**Pseudomonas putida Cytochrome c-type biogenesis protein CcmE (ccmE)**

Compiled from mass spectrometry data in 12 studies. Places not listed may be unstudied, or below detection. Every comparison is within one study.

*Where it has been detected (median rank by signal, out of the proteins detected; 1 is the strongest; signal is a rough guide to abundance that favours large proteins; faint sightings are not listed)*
cultured cells — rank 1100 of 2000 (11 studies, middle half 940 to 1200)

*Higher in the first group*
Pseudomonas putida KT2440 cells | 0.5 uM PQQ vs DMSO, start-phase culture | 1.6-fold (n=4)

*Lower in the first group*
engineered Pseudomonas putida KT2440 strain grown in M9 minimal medium | p-coumarate added to D-alanine and L-malate vs D-alanine and L-malate alone | 2.4-fold (n=3)
Pseudomonas putida KT2440 strain HGL0496 cultured in M9 glucose medium | isoprenol vs no isoprenol | 2.7-fold (n=3)
Pseudomonas putida KT2440 strain HGL0500 cultured in M9 glucose medium | isoprenol vs no isoprenol | 2.2-fold (n=3)
Pseudomonas putida KT2440 strain HGL0638 cultured in M9 glucose medium | isoprenol vs no isoprenol | 3.2-fold (n=3)
Pseudomonas putida KT2440 engineered strain 2595 | 48 h vs 8 h in deepwell plates | 1.6-fold (n=3)
Pseudomonas putida KT2440 isoprenol-producing CRISPRi strains | CRISPRi of PP_0812, PP_0815 vs control strain | 2.3-fold (n=3)